# TG 22:2_36:4

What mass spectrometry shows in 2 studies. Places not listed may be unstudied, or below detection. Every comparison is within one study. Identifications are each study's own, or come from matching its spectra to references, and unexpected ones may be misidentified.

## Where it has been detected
- liver (Mus musculus) | 1 study
- liver tumor (Mus musculus) | 1 study

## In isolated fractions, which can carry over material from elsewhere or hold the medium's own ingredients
- SH-SY5Y cells, endolysosomes (Homo sapiens) | 1 study